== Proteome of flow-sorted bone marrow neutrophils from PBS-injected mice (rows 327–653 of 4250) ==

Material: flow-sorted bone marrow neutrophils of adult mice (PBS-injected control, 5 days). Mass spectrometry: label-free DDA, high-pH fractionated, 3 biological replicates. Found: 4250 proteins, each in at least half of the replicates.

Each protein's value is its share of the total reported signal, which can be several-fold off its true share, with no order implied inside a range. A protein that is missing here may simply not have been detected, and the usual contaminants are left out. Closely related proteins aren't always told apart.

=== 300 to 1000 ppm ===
Aconitate hydratase, mitochondrial (Aco2) [Q99KI0]; Alpha-adducin (Add1) [Q9QYC0]; Glycogen debranching enzyme (Agl) [F8VPN4]; Serine/threonine-protein phosphatase 6 regulatory ankyrin repeat subunit B (Ankrd44) [B2RXR6]; Acidic leucine-rich nuclear phosphoprotein 32 family member A (Anp32a) [O35381]; Annexin A7 (Anxa7) [Q07076]; Amyloid beta A4 precursor protein-binding family B member 1-interacting protein (Apbb1ip) [Q8R5A3]; Rho GTPase-activating protein 25 (Arhgap25) [Q8BYW1]; Rho guanine nucleotide exchange factor 6 (Arhgef6) [Q8K4I3]; Bifunctional purine biosynthesis protein ATIC (Atic) [Q9CWJ9]; V-type proton ATPase 16 kDa proteolipid subunit c (Atp6v0c) [P63082]; Bridging integrator 2 (Bin2) [D3Z6Q9]; Cullin-associated NEDD8-dissociated protein 1 (Cand1) [Q6ZQ38]; Macrophage-capping protein (Capg) [P24452]; F-actin-capping protein subunit alpha-1 (Capza1) [P47753]; UMP-CMP kinase 2, mitochondrial (Cmpk2) [Q3U5Q7]; Coatomer subunit gamma-2 (Copg2) [Q9QXK3]; Coronin-1B (Coro1b) [Q9WUM3]; Citrate synthase, mitochondrial (Cs) [Q9CZU6]; Drebrin-like protein (Dbnl) [Q62418]; Protein DEK (Dek) [Q7TNV0]; DnaJ heat shock protein family (Hsp40) member C13 (Dnajc13) [G3X922]; Dedicator of cytokinesis protein 11 (Dock11) [A2AF47]; Docking protein 3 (Dok3) [Q9QZK7].
Dipeptidyl peptidase 3 (Dpp3) [Q99KK7]; Elongation factor 1-gamma (Eef1g) [Q9D8N0]; 116 kDa U5 small nuclear ribonucleoprotein component (Eftud2) [O08810]; Eukaryotic translation initiation factor 2 subunit 3, X-linked (Eif2s3x) [Q9Z0N1]; Engulfment and cell motility protein 1 (Elmo1) [Q8BPU7]; Bifunctional glutamate/proline--tRNA ligase (Eprs1) [Q8CGC7]; ERO1-like protein alpha (Ero1a) [Q8R180]; Extended synaptotagmin-1 (Esyt1) [Q3U7R1]; Persulfide dioxygenase ETHE1, mitochondrial (Ethe1) [Q9DCM0]; Protein flightless-1 homolog (Flii) [Q9JJ28]; Fibronectin (Fn1) [P11276]; 1,4-alpha-glucan-branching enzyme (Gbe1) [Q9D6Y9]; Glia maturation factor gamma (Gmfg) [Q9ERL7]; Growth factor receptor-bound protein 2 (Grb2) [Q60631]; Glycogen [starch] synthase, muscle (Gys1) [Q9Z1E4]; H-2 class I histocompatibility antigen, D-B alpha chain (H2-D1) [P01899]; Hexokinase-1 (Hk1) [P17710]; Heterogeneous nuclear ribonucleoprotein A/B (Hnrnpab) [Q99020]; Heterogeneous nuclear ribonucleoprotein U-like protein 1 (Hnrnpul1) [Q8VDM6]; Hippocalcin-like protein 1 (Hpcal1/Hpca) [P62748]; Estradiol 17-beta-dehydrogenase 11 (Hsd17b11) [Q9EQ06]; 60 kDa heat shock protein, mitochondrial (Hspd1) [P63038]; Hypoxia up-regulated protein 1 (Hyou1) [Q9JKR6]; Scaffold protein ILK (Ilk) [O55222].
Inositol monophosphatase 1 (Impa1) [O55023]; BTB/POZ domain-containing protein KCTD12 (Kctd12) [Q6WVG3]; Far upstream element-binding protein 2 (Khsrp) [Q3U0V1]; LIM and senescent cell antigen-like-containing domain protein 1 (Lims1) [Q99JW4]; Lamin-B2 (Lmnb2) [P21619]; DNA replication licensing factor MCM7 (Mcm7) [Q61881]; [F-actin]-monooxygenase MICAL1 (Mical1) [Q8VDP3]; C-1-tetrahydrofolate synthase, cytoplasmic (Mthfd1) [Q922D8]; Osteoclast-stimulating factor 1 (Ostf1) [Q62422]; Parkinson disease protein 7 homolog (Park7) [Q99LX0]; Protein disulfide-isomerase A4 (Pdia4) [P08003]; Protein disulfide-isomerase A6 (Pdia6) [Q922R8]; Sister chromatid cohesion protein PDS5 homolog A (Pds5a) [Q6A026]; D-3-phosphoglycerate dehydrogenase (Phgdh) [Q61753]; Protein phosphatase 1 regulatory subunit 12A (Ppp1r12a) [Q9DBR7]; Peroxiredoxin-1 (Prdx1) [P35700]; Proteasome subunit alpha type-3 (Psma3) [O70435]; Proteasome subunit alpha type-4 (Psma4) [Q9R1P0]; Proteasome subunit alpha type-5 (Psma5) [Q9Z2U1]; Proteasome subunit beta type-1 (Psmb1) [O09061]; Proteasome subunit beta type-8 (Psmb8) [P28063]; 26S proteasome regulatory subunit 8 (Psmc5) [P62196]; 26S proteasome non-ATPase regulatory subunit 11 (Psmd11) [Q8BG32]; 26S proteasome non-ATPase regulatory subunit 2 (Psmd2) [Q8VDM4].
26S proteasome non-ATPase regulatory subunit 3 (Psmd3) [P14685]; Paxillin (Pxn) [Q8VI36]; Apoptosis-associated speck-like protein containing a CARD (Pycard) [Q9EPB4]; Ras-related protein Rab-14 (Rab14) [Q91V41]; Ras-related protein Rab-21 (Rab21) [P35282]; Ras-related protein Rab-2A (Rab2a/Rab2b) [P53994]; Ras-related protein Rab-32 (Rab32) [Q9CZE3]; Ras-related protein Rab-5C (Rab5c) [P35278]; Small ribosomal subunit protein RACK1 (Rack1) [P68040]; GTP-binding nuclear protein Ran (Ran) [P62827]; Histone-binding protein RBBP4 (Rbbp4) [Q60972]; Rho-related GTP-binding protein RhoG (Rhog) [P84096]; E3 ubiquitin-protein ligase RNF213 (Rnf213) [E9Q555]; Rho-associated protein kinase 1 (Rock1) [P70335]; Large ribosomal subunit protein uL1 (Rpl10a) [P53026]; Large ribosomal subunit protein eL14 (Rpl14) [Q9CR57]; Large ribosomal subunit protein eL18 (Rpl18) [P35980]; Large ribosomal subunit protein eL27 (Rpl27) [P61358]; Large ribosomal subunit protein uL4 (Rpl4) [Q9D8E6]; Dolichyl-diphosphooligosaccharide--protein glycosyltransferase subunit 2 (Rpn2) [Q9DBG6]; Small ribosomal subunit protein uS17 (Rps11) [P62281]; Small ribosomal subunit protein uS11 (Rps14) [P62264]; Small ribosomal subunit protein uS10 (Rps20) [P60867]; Small ribosomal subunit protein eS1 (Rps3a) [P97351].
Reticulon-3 (Rtn3) [Q9ES97]; SAP domain-containing ribonucleoprotein (Sarnp) [Q9D1J3]; SERPINE1 mRNA-binding protein 1 (Serbp1) [Q9CY58]; Splicing factor 3B subunit 1 (Sf3b1) [Q99NB9]; Splicing factor 3B subunit 2 (Sf3b2) [Q3UJB0]; Tyrosine-protein phosphatase non-receptor type substrate 1 (Sirpa) [P97797]; Solute carrier family 2, facilitated glucose transporter member 3 (Slc2a3) [P32037]; Structural maintenance of chromosomes protein 3 (Smc3) [Q9CW03]; Structural maintenance of chromosomes protein 4 (Smc4) [Q8CG47]; Sortilin-related receptor (Sorl1) [O88307]; Serine/arginine-rich splicing factor 2 (Srsf2) [Q62093]; Signal transducer and activator of transcription 1 (Stat1) [P42225]; Serine/threonine-protein kinase 10 (Stk10) [O55098]; Nesprin-2 (Syne2) [Q6ZWQ0]; Transcobalamin-2 (Tcn2) [O88968]; Thyroid hormone receptor-associated protein 3 (Thrap3) [Q569Z6]; Transmembrane protein 43 (Tmem43) [Q9DBS1]; Protein disulfide-isomerase TMX3 (Tmx3) [Q8BXZ1]; DNA topoisomerase 1 (Top1) [Q04750]; Tubulin beta-5 chain (Tubb5) [P99024]; UTP--glucose-1-phosphate uridylyltransferase (Ugp2) [Q91ZJ5]; Synaptic vesicle membrane protein VAT-1 homolog (Vat1) [Q62465]; Non-selective voltage-gated ion channel VDAC1 (Vdac1) [Q60932]; Exportin-1 (Xpo1) [Q6P5F9].
CAAX prenyl protease 1 homolog (Zmpste24) [Q80W54].

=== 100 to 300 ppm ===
Abl interactor 1 (Abi1) [Q8CBW3]; Active breakpoint cluster region-related protein (Abr) [Q5SSL4]; Arf-GAP with coiled-coil, ANK repeat and PH domain-containing protein 1 (Acap1) [Q8K2H4]; Apoptotic chromatin condensation inducer in the nucleus (Acin1) [Q9JIX8]; Adhesion G protein-coupled receptor E5 (Adgre5) [Q9Z0M6]; Alcohol dehydrogenase class-3 (Adh5) [P28474]; Alkyldihydroxyacetonephosphate synthase, peroxisomal (Agps) [Q8C0I1]; Adenosylhomocysteinase (Ahcy) [P50247]; Aldo-keto reductase family 1 member B1 (Akr1b1) [P45376]; 4-trimethylaminobutyraldehyde dehydrogenase (Aldh9a1) [Q9JLJ2]; AMP deaminase 2 (Ampd2) [Q9DBT5]; AMP deaminase 3 (Ampd3) [O08739]; Annexin A6 (Anxa6) [P14824]; AP-1 complex subunit mu-1 (Ap1m1) [P35585]; AP-2 complex subunit alpha-2 (Ap2a2) [P17427]; AP-2 complex subunit mu (Ap2m1) [P84091]; Apoptotic protease-activating factor 1 (Apaf1) [O88879]; Adipocyte plasma membrane-associated protein (Apmap) [Q9D7N9]; Coatomer subunit delta (Arcn1) [Q5XJY5]; ADP-ribosylation factor 5 (Arf5) [P84084]; Rho GTPase activating protein 9 (Arhgap9) [Q8QZW8]; Rho guanine nucleotide exchange factor 2 (Arhgef2) [Q60875]; Actin-related protein 2/3 complex subunit 5 (Arpc5) [Q9CPW4]; Ubiquitin-like modifier-activating enzyme ATG7 (Atg7) [Q9D906]; Sodium/potassium-transporting ATPase subunit alpha-1 (Atp1a1) [Q8VDN2]; Sarcoplasmic/endoplasmic reticulum calcium ATPase 2 (Atp2a2) [O55143]; ATP synthase peripheral stalk subunit b, mitochondrial (Atp5pb) [Q9CQQ7]; Ataxin-10 (Atxn10) [P28658].
eIF5-mimic protein 2 (Bzw1) [Q9CQC6]; Multifunctional protein CAD (Cad) [B2RQC6]; F-actin-capping protein subunit alpha-2 (Capza2) [P47754]; Calpastatin (Cast) [P51125]; E3 ubiquitin-protein ligase CBL (Cbl) [P22682]; Chromobox protein homolog 3 (Cbx3) [P23198]; Hsp90 co-chaperone Cdc37 (Cdc37) [Q61081]; Chromodomain-helicase-DNA-binding protein 4 (Chd4) [Q6PDQ2]; CAP-Gly domain-containing linker protein 1 (Clip1) [Q922J3]; UMP-CMP kinase (Cmpk1) [Q9DBP5]; Cytosolic non-specific dipeptidase (Cndp2) [Q9D1A2]; Coatomer subunit beta' (Copb2) [O55029]; Coronin-1C (Coro1c) [Q9WUM4]; Copine-1 (Cpne1) [Q8C166]; Copine-2 (Cpne2) [P59108]; Cysteine-rich secretory protein LCCL domain-containing 2 (Crispld2) [Q8BZQ2]; Cathepsin B (Ctsb) [P10605]; Dynactin subunit 1 (Dctn1) [O08788]; DNA damage-binding protein 1 (Ddb1) [Q3U1J4]; Probable ATP-dependent RNA helicase DDX46 (Ddx46) [Q569Z5]; Probable ATP-dependent RNA helicase DDX6 (Ddx6) [P54823]; Dehydrogenase/reductase SDR family member 7 (Dhrs7) [Q9CXR1]; DNA (cytosine-5)-methyltransferase 1 (Dnmt1) [P13864]; Cytoplasmic dynein 1 light intermediate chain 1 (Dync1li1) [Q8R1Q8]; Proteasome adapter and scaffold protein ECM29 (Ecpas) [Q6PDI5]; Elongation factor 1-delta (Eef1d) [P57776]; Eukaryotic translation initiation factor 2 subunit 1 (Eif2s1) [Q6ZWX6]; Eukaryotic translation initiation factor 3 subunit B (Eif3b) [Q8JZQ9].
Eukaryotic translation initiation factor 3 subunit L (Eif3l) [Q8QZY1]; Eukaryotic translation initiation factor 4 gamma 1 (Eif4g1) [Q6NZJ6]; ELAV-like protein 1 (Elavl1) [P70372]; S-formylglutathione hydrolase (Esd) [Q9R0P3]; Eukaryotic peptide chain release factor subunit 1 (Etf1) [Q8BWY3]; Coagulation factor V (F5) [O88783]; Fatty acid synthase (Fasn) [P19096]; Trifunctional purine biosynthetic protein adenosine-3 (Gart) [Q64737]; Stalled ribosome sensor GCN1 (Gcn1) [E9PVA8]; Rab GDP dissociation inhibitor alpha (Gdi1) [P50396]; ARF GTPase-activating protein GIT2 (Git2) [Q9JLQ2]; Glyoxalase domain-containing protein 4 (Glod4) [Q9CPV4]; Glutamate dehydrogenase 1, mitochondrial (Glud1) [P26443]; GEM-interacting protein (Gmip) [Q6PGG2]; Guanine nucleotide-binding protein G(I)/G(S)/G(T) subunit beta-2 (Gnb2) [P62880]; Glycerol-3-phosphate dehydrogenase 1-like protein (Gpd1l) [Q3ULJ0]; Beta-adrenergic receptor kinase 1 (Grk2) [Q99MK8]; Gasdermin-D (Gsdmd) [Q9D8T2]; Gasdermin-E (Gsdme) [Q9Z2D3]; Glycogenin-1 (Gyg1) [Q9R062]; Huntingtin-interacting protein 1-related protein (Hip1r) [Q9JKY5]; Histone H2A type 1-P (Hist1h2ap/Hist1h2ao/Hist1h2an/…) [C0HKE9]; Non-histone chromosomal protein HMG-17 (Hmgn2) [P09602]; Heterogeneous nuclear ribonucleoprotein A0 (Hnrnpa0) [Q9CX86]; Heterogeneous nuclear ribonucleoprotein Q (Hnrnpr) [Q8VHM5]; Hypoxanthine-guanine phosphoribosyltransferase (Hprt1) [P00493]; Insulin-degrading enzyme (Ide) [Q9JHR7]; Isocitrate dehydrogenase [NADP], mitochondrial (Idh2) [P54071].
Interferon-induced transmembrane protein 3 (Ifitm3) [Q9CQW9]; Importin-5 (Ipo5) [Q8BKC5]; Ras GTPase-activating-like protein IQGAP2 (Iqgap2) [Q3UQ44]; Lysine--tRNA ligase (Kars1) [Q99MN1]; Kinesin-1 heavy chain (Kif5b) [Q61768]; Lysosome-associated membrane glycoprotein 2 (Lamp2) [P17047]; Lipopolysaccharide-binding protein (Lbp) [Q61805]; Galectin-3 (Lgals3) [P16110]; Lysophosphatidylcholine acyltransferase 2 (Lpcat2) [Q8BYI6]; Putative RNA-binding protein Luc7-like 1 (Luc7l) [Q9CYI4]; Tyrosine-protein kinase Lyn (Lyn) [P25911]; Lysosomal alpha-mannosidase (Man2b1) [O09159]; Mitogen-activated protein kinase 1 (Mapk1) [P63085]; Mitogen-activated protein kinase 14 (Mapk14) [P47811]; Matrin-3 (Matr3) [Q8K310]; DNA replication licensing factor MCM4 (Mcm4) [P49717]; DNA replication licensing factor MCM5 (Mcm5) [P49718]; DNA replication licensing factor MCM6 (Mcm6) [P97311]; Microsomal glutathione S-transferase 1 (Mgst1) [Q91VS7]; Malectin (Mlec) [Q6ZQI3]; Metastasis-associated protein MTA2 (Mta2) [Q9R190]; Myosin regulatory light chain 12B (Myl12b) [Q3THE2]; Unconventional myosin-XVIIIa (Myo18a) [Q9JMH9]; Nicotinamide phosphoribosyltransferase (Nampt) [Q99KQ4]; Nucleosome assembly protein 1-like 4 (Nap1l4) [Q78ZA7]; Asparagine--tRNA ligase, cytoplasmic (Nars1) [Q8BP47]; Nucleoside diphosphate kinase A (Nme1) [P15532]; Nucleophosmin (Npm1) [Q61937].
Nuclear pore membrane glycoprotein 210 (Nup210) [Q9QY81]; Ubiquitin thioesterase OTUB1 (Otub1) [Q7TQI3]; Ig gamma-2A chain C region secreted form (P01864); MLV-related proviral Env polyprotein (P10404); Protein kinase C and casein kinase substrate in neurons protein 2 (Pacsin2) [Q9WVE8]; Platelet-activating factor acetylhydrolase IB subunit beta (Pafah1b1) [P63005]; Gamma-parvin (Parvg) [Q9ERD8]; 6-phosphofructo-2-kinase/fructose-2,6-bisphosphatase 4 (Pfkfb4) [Q6DTY7]; 6-phosphogluconolactonase (Pgls) [Q9CQ60]; Phosphoglucomutase-1 (Pgm1) [Q9D0F9]; Phosphopentomutase (Pgm2) [Q7TSV4]; Glycerol-3-phosphate phosphatase (Pgp) [Q8CHP8]; Phosphatidylinositol transfer protein alpha isoform (Pitpna) [P53810]; Serine/threonine-protein kinase N1 (Pkn1) [P70268]; 1-phosphatidylinositol 4,5-bisphosphate phosphodiesterase beta-2 (Plcb2) [A3KGF7]; NADPH--cytochrome P450 reductase (Por) [P37040]; Protein phosphatase 3 catalytic subunit alpha (Ppp3ca) [P63328]; Prolyl endopeptidase (Prep) [Q9QUR6]; Proteasome subunit alpha type-2 (Psma2) [P49722]; Proteasome subunit alpha type-6 (Psma6) [Q9QUM9]; Proteasome subunit beta type-3 (Psmb3) [Q9R1P1]; Proteasome subunit beta type-7 (Psmb7) [P70195]; 26S proteasome regulatory subunit 4 (Psmc1) [P62192]; 26S proteasome regulatory subunit 7 (Psmc2) [P46471]; 26S proteasome regulatory subunit 6B (Psmc4) [P54775]; 26S proteasome regulatory subunit 10B (Psmc6) [P62334]; 26S proteasome non-ATPase regulatory subunit 1 (Psmd1) [Q3TXS7]; 26S proteasome non-ATPase regulatory subunit 12 (Psmd12) [Q9D8W5].
26S proteasome non-ATPase regulatory subunit 13 (Psmd13) [Q9WVJ2]; 26S proteasome non-ATPase regulatory subunit 6 (Psmd6) [Q99JI4]; Proteasome activator complex subunit 1 (Psme1) [P97371]; Proline-serine-threonine phosphatase-interacting protein 1 (Pstpip1) [P97814]; Polypyrimidine tract-binding protein 3 (Ptbp3) [Q8BHD7]; Protein-tyrosine kinase 2-beta (Ptk2b) [Q9QVP9]; Glutamine--tRNA ligase (Qars1) [Q8BML9]; Sulfhydryl oxidase 1 (Qsox1) [Q8BND5]; Rab11 family-interacting protein 1 (Rab11fip1) [Q9D620]; Ras-related protein Rab-27A (Rab27a) [Q9ERI2]; Ras-related protein Rab-8A (Rab8a) [P55258]; E3 SUMO-protein ligase RanBP2 (Ranbp2) [Q9ERU9]; Arginine--tRNA ligase, cytoplasmic (Rars1) [Q9D0I9]; RAS guanyl-releasing protein 2 (Rasgrp2) [Q9QUG9]; RNA-binding protein 3 (Rbm3) [O89086]; RNA binding motif protein, X-linked-like-1 (Rbmxl1) [Q91VM5]; Protein RCC2 (Rcc2) [Q8BK67]; Large ribosomal subunit protein uL5 (Rpl11) [Q9CXW4]; Large ribosomal subunit protein eL13 (Rpl13) [P47963]; Large ribosomal subunit protein uL13 (Rpl13a) [P19253]; Large ribosomal subunit protein eL20 (Rpl18a) [P62717]; Large ribosomal subunit protein eL42 (Rpl36a) [P83882]; Small ribosomal subunit protein uS13 (Rps18) [P62270]; Small ribosomal subunit protein eS26 (Rps26) [P62855]; Small ribosomal subunit protein eS27 (Rps27) [Q6ZWU9]; Ribosome-binding protein 1 (Rrbp1) [Q99PL5]; RuvB-like 1 (Ruvbl1) [P60122]; RuvB-like 2 (Ruvbl2) [Q9WTM5].
Serine--tRNA ligase, cytoplasmic (Sars1) [P26638]; Septin-9 (Septin9) [Q80UG5]; Splicing factor 3A subunit 1 (Sf3a1) [Q8K4Z5]; Sialoadhesin (Siglec1) [Q62230]; Solute carrier family 25 member 3 (Slc25a3) [Q8VEM8]; STE20-like serine/threonine-protein kinase (Slk) [O54988]; SWI/SNF-related matrix-associated actin-dependent regulator of chromatin subfamily A member 5 (Smarca5) [Q91ZW3]; SWI/SNF complex subunit SMARCC2 (Smarcc2) [Q6PDG5]; Structural maintenance of chromosomes protein 2 (Smc2) [Q8CG48]; U1 small nuclear ribonucleoprotein 70 kDa (Snrnp70) [Q62376]; Lupus La protein homolog (Ssb) [P32067]; Signal transducer and activator of transcription 3 (Stat3) [P42227]; Serine/threonine-protein kinase 24 (Stk24) [Q99KH8]; Stomatin (Stom) [P54116]; Activated RNA polymerase II transcriptional coactivator p15 (Sub1) [P11031]; Heterogeneous nuclear ribonucleoprotein Q (Syncrip) [Q7TMK9]; TAR DNA-binding protein 43 (Tardbp) [Q921F2]; V-type proton ATPase subunit a (Tcirg1) [Q9JHF5]; Very-long-chain enoyl-CoA reductase (Tecr) [Q9CY27]; Serotransferrin (Tf) [Q921I1]; Transmembrane emp24 domain-containing protein 10 (Tmed10) [Q9D1D4]; DNA topoisomerase 2-beta (Top2b) [Q64511]; Tripeptidyl-peptidase 2 (Tpp2) [Q64514]; Nucleoprotein TPR (Tpr) [F6ZDS4]; Transcription intermediary factor 1-beta (Trim28) [Q62318]; UDP-N-acetylhexosamine pyrophosphorylase-like protein 1 (Uap1l1) [Q3TW96]; SUMO-activating enzyme subunit 2 (Uba2) [Q9Z1F9]; E3 ubiquitin-protein ligase UBR4 (Ubr4) [A2AN08].
Cytochrome b-c1 complex subunit 1, mitochondrial (Uqcrc1) [Q9CZ13]; Ubiquitin carboxyl-terminal hydrolase 7 (Usp7) [Q6A4J8]; Ubiquitin carboxyl-terminal hydrolase 9X (Usp9x) [P70398]; Non-selective voltage-gated ion channel VDAC2 (Vdac2) [Q60930]; Vacuolar protein sorting-associated protein 29 (Vps29) [Q9QZ88]; Vacuolar protein sorting-associated protein 52 homolog (Vps52) [Q8C754]; Serine/threonine-protein kinase VRK1 (Vrk1) [Q80X41]; V-type immunoglobulin domain-containing suppressor of T-cell activation (Vsir) [Q9D659]; Synaptobrevin homolog YKT6 (Ykt6) [Q9CQW1]; 14-3-3 protein gamma (Ywhag) [P61982].